== Crot (Peroxisomal carnitine O-octanoyltransferase), Mus musculus [Q9DC50] (entries 1 to 169 of 339) ==

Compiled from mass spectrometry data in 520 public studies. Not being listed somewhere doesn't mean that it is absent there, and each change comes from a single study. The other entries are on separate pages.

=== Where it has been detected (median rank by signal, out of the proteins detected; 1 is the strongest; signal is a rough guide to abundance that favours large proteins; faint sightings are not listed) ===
kidney; no. 260 of 4600 (29 studies, middle half 160 to 580)
MIN6 cells; no. 400 of 8300 (1 study)
urine; no. 250 of 1300 (2 studies, 200 to 310)
hepatocytes; no. 530 of 5300 (4 studies, 290 to 2000)
kidney tubules; no. 630 of 6100 (2 studies, 450 to 800)
kidney cortex; no. 330 of 1700 (1 study)
liver; no. 580 of 4500 (97 studies, middle half 380 to 800)
reprogrammed hepatocytes; no. 600 of 3800 (1 study)
neural stem cells; no. 610 of 4000 (3 studies, 380 to 4000)
saliva; no. 590 of 2700 (1 study)
KP-1 cells; no. 730 of 3600 (1 study)
muscle; no. 830 of 3500 (1 study)
Hepa 1-6 cells; no. 1200 of 7800 (1 study)
cortical astrocytes; no. 880 of 3900 (2 studies, 710 to 1000)
spinal cord neural stem cells; no. 1100 of 5400 (1 study)
gastrocnemius muscle; no. 850 of 3400 (5 studies, 400 to 2200)
KPK cells; no. 940 of 3700 (1 study)
pancreatic cancer cells; no. 1300 of 7100 (1 study)
NSC-34 cells; no. 1200 of 6300 (1 study)
osteoclasts; no. 930 of 3400 (1 study)
jejunum; no. 1100 of 4500 (4 studies, 170 to 1800)
feces (microbial community with Mus musculus); no. 450 of 750 (1 study)
rectus femoris muscle; no. 860 of 2700 (1 study)
B16 cells; no. 1200 of 5600 (1 study)
cortical cultures (Mus musculus with Human alphaherpesvirus 1); no. 1100 of 4100 (1 study)
iKras PDAC cells; no. 1300 of 5100 (1 study)
lacrimal gland; no. 700 of 1500 (1 study)
podocytes; no. 1600 of 7400 (1 study)
cortical cultures; no. 1200 of 4200 (1 study)
embryo head; no. 1600 of 7400 (1 study)
lung fibroblasts; no. 1600 of 7100 (1 study)
B16-F10 cells; no. 1700 of 7400 (1 study)
kidney (Mus musculus with Mouse kidney parvovirus); no. 910 of 2100 (1 study)
blood basophils; no. 1200 of 3700 (1 study)
kidney medullary cells; no. 1300 of 4200 (1 study)
glomerulus; no. 1300 of 4100 (4 studies, 1200 to 3600)
astrocytes; no. 1700 of 6800 (2 studies, 1300 to 2100)
primary hepatocytes; no. 1500 of 4900 (2 studies, 1000 to 1900)
small intestine epithelium; no. 1400 of 4200 (2 studies, 1200 to 1600)
forebrain; no. 1800 of 7600 (1 study)
intestine; no. 1600 of 6000 (4 studies, 270 to 3200)
quadriceps muscle; no. 1400 of 4000 (3 studies, 1100 to 1400)
brain endothelial cells; no. 1600 of 5500 (3 studies, 1300 to 4200)
γδT17 cells; no. 1700 of 6100 (1 study)
sperm; no. 1400 of 4200 (3 studies, 840 to 1600)
mixed forebrain culture; no. 1300 of 3300 (1 study)
hippocampal slice culture; no. 940 of 1800 (1 study)
granulosa cells; no. 1300 of 3200 (1 study)
NIH-3T3 cells; no. 1600 of 4600 (6 studies, 970 to 3400)
neural retina; no. 1800 of 6200 (2 studies, 1600 to 2100)
MH22a cells; no. 1800 of 6300 (1 study)
spinal cord stem cell cultures; no. 1700 of 4900 (1 study)
small intestine; no. 1800 of 5200 (3 studies, 170 to 2700)
soleus muscle; no. 1800 of 5000 (3 studies, 1500 to 3100)
tenocytes; no. 2000 of 6200 (1 study)
glomeruli; no. 2500 of 9700 (1 study)
dorsal root ganglion; no. 2300 of 7900 (3 studies, 1400 to 2500)
cytotoxic T cells; no. 2100 of 6600 (5 studies, 1100 to 2700)
tibialis anterior muscle; no. 1400 of 3000 (1 study)
AML12 cells; no. 1700 of 4100 (3 studies, 1400 to 1700)
spermatogonia; no. 2200 of 7300 (1 study)
intestinal epithelial cells; no. 2200 of 7300 (1 study)
diaphragm; no. 2100 of 6100 (1 study)
ileum; no. 2100 of 6100 (1 study)
heart left ventricle; no. 1900 of 5100 (2 studies, 1600 to 2200)
retinal progenitor cells; no. 1800 of 4700 (1 study)
cancer-associated fibroblasts; no. 2000 of 5500 (1 study)
cortico-hippocampal neurons; no. 1700 of 3800 (1 study)
oocytes; no. 1900 of 4800 (2 studies, 1200 to 2600)
naive CD4+ T cells; no. 1800 of 4200 (2 studies, 1400 to 2100)
bone marrow neutrophils; no. 1700 of 4000 (3 studies, 1500 to 2800)
colon epithelial cells; no. 2100 of 5800 (4 studies, 1800 to 2400)
calvarial osteoblasts; no. 1900 of 4800 (1 study)
spleen T cells; no. 1600 of 3300 (1 study)
nucleus accumbens; no. 2000 of 5400 (1 study)
retina; no. 1900 of 4600 (8 studies, middle half 1700 to 2800)
natural killer cells; no. 1900 of 4600 (2 studies, 1200 to 2600)
thalamus; no. 2700 of 8800 (1 study)
NCU10K cells; no. 1700 of 3600 (1 study)
cortical GFP-negative cells; no. 1800 of 3900 (2 studies, 1800 to 1900)
CD4+ T cells; no. 2500 of 7100 (7 studies, 1700 to 4100)
intestinal organoids; no. 2200 of 5300 (2 studies, 2100 to 2200)
subcutaneous adipose tissue; no. 2800 of 8700 (1 study)
kidney glomerulus; no. 2800 of 8800 (1 study)
N9 microglia; no. 2400 of 6300 (1 study)
embryo; no. 2300 of 5700 (1 study)
cerebral cortex; no. 2500 of 6700 (6 studies, 2000 to 3600)
mIMCD-3 cells; no. 2200 of 5100 (2 studies, 1500 to 2800)
ovary; no. 2600 of 6900 (2 studies, 1800 to 3300)
lung neutrophils; no. 2000 of 4000 (2 studies, 1800 to 2100)
skeletal muscle; no. 1800 of 3500 (12 studies, middle half 1200 to 2100)
ML-1 cells; no. 2600 of 7000 (1 study)
stomach; no. 2800 of 7700 (3 studies, 1900 to 2900)
reticulocytes; no. 1600 of 2500 (1 study)
thoracic aorta; no. 2800 of 7900 (1 study)
visceral adipose tissue; no. 3000 of 8700 (1 study)
pericytes; no. 2300 of 5000 (1 study)
brown adipose tissue; no. 2300 of 5300 (6 studies, 1100 to 2600)
lymph node T cells; no. 2700 of 7000 (1 study)
anterior presomitic mesoderm; no. 2800 of 7500 (1 study)
colon epithelium (Mus musculus with Citrobacter rodentium); no. 2600 of 6300 (1 study)
CD8+ T cells; no. 2700 of 6700 (12 studies, middle half 1900 to 3000)
lens fiber cells; no. 1600 of 2300 (1 study)
spleen; no. 2900 of 7500 (7 studies, 2300 to 4000)
sciatic nerve; no. 2700 of 6400 (5 studies, 1300 to 3900)
fibroblasts; no. 3000 of 7900 (1 study)
posterior presomitic mesoderm; no. 2900 of 7400 (1 study)
submandibular gland; no. 2100 of 3900 (1 study)
synovial fluid cells; no. 1900 of 3100 (1 study)
thymus; no. 3000 of 7800 (3 studies, 2000 to 3600)
frontal cortex; no. 2200 of 4200 (1 study)
blood progenitor cells; no. 3100 of 8300 (1 study)
somites; no. 2900 of 7500 (1 study)
lung; no. 2700 of 6500 (12 studies, middle half 2000 to 3400)
GT1-7 cells; no. 2200 of 4200 (1 study)
primary myoblasts; no. 2500 of 5000 (2 studies, 2400 to 2500)
activated splenocytes; no. 2500 of 5000 (1 study)
muscle stem cells; no. 2900 of 6900 (1 study)
bone marrow-derived macrophages; no. 2700 of 6300 (6 studies, 1900 to 4800)
peripheral nerve; no. 1900 of 2900 (1 study)
blastocyst; no. 2300 of 4300 (2 studies, 2200 to 2500)
naive CD8+ T cells; no. 2400 of 4700 (2 studies, 2200 to 2600)
mammary tumor cells; no. 1900 of 2700 (1 study)
lymph node fibroblastic reticular cells; no. 1900 of 2800 (1 study)
lens; no. 2000 of 3200 (1 study)
LM3 cells; no. 2700 of 5800 (1 study)
T cells; no. 2800 of 6100 (3 studies, 1300 to 3200)
fetal liver HSPCs; no. 2200 of 3800 (1 study)
microglia; no. 2800 of 6100 (8 studies, middle half 2400 to 2900)
blood myeloid cells; no. 2800 of 6000 (1 study)
striatum; no. 3200 of 7800 (3 studies, 3000 to 4300)
skin fibroblasts; no. 2700 of 5400 (1 study)
liver sinusoidal endothelial cells; no. 3000 of 6500 (1 study)
MEF cells; no. 2700 of 5100 (1 study)
prefrontal cortex; no. 2800 of 5600 (4 studies, 2300 to 3100)
lineage-negative bone marrow cells; no. 2400 of 4000 (1 study)
sublingual gland; no. 2300 of 3900 (1 study)
distal colon; no. 2900 of 6000 (1 study)
adipose tissue; no. 3000 of 6500 (1 study)
hepatoma cells; no. 3500 of 8600 (1 study)
Hoxb8-derived macrophages; no. 2700 of 5100 (2 studies, 2300 to 3100)
proximal colon; no. 2900 of 5900 (1 study)
BMA3.1A7 cells; no. 2800 of 5500 (1 study)
activated CD4+ T cells; no. 2500 of 4400 (1 study)
Paneth cells (Mus musculus with Salmonella enterica); no. 2600 of 4600 (1 study)
cardiomyocytes; no. 2900 of 5800 (2 studies, 2500 to 3300)
preosteoclasts; no. 2900 of 5600 (1 study)
right ventricle; no. 2700 of 4900 (2 studies, 2300 to 3100)
right atrium; no. 2900 of 5500 (2 studies, 2400 to 3300)
leukemia stem cells; no. 3000 of 6100 (2 studies, 2200 to 3800)
embryonic stem cells; no. 2900 of 5700 (15 studies, middle half 2700 to 3300)
subcutaneous white adipose tissue; no. 3100 of 6100 (3 studies, 2700 to 3600)
bone marrow; no. 3400 of 7600 (2 studies, 3400 to 3500)
testis; no. 3000 of 5900 (7 studies, 1100 to 4200)
embryonic fibroblasts; no. 3200 of 6400 (17 studies, middle half 2200 to 3600)
liver endothelial cells; no. 2500 of 4100 (1 study)
Th17 cells; no. 3100 of 6000 (1 study)
brain; no. 3100 of 6300 (24 studies, middle half 2500 to 3800)
immortalized bone marrow-derived macrophages; no. 3000 of 5700 (2 studies, 2100 to 3900)
left atrium; no. 2900 of 5300 (2 studies, 2500 to 3300)
T-cell blasts; no. 2600 of 4100 (1 study)
heart; no. 3000 of 5700 (8 studies, middle half 2600 to 3500)
Paneth cells; no. 2700 of 4600 (1 study)
gonadal adipose tissue; no. 3200 of 6400 (1 study)
epididymal white adipose tissue; no. 3200 of 6200 (3 studies, 2100 to 3600)
bEnd.3 cells; no. 2900 of 5300 (2 studies, 2000 to 3800)
B cells; no. 3300 of 6800 (2 studies, 2900 to 3800)
hippocampal neurons; no. 3400 of 7300 (2 studies, 3400 to 3500)
spermatocytes; no. 3400 of 7000 (1 study)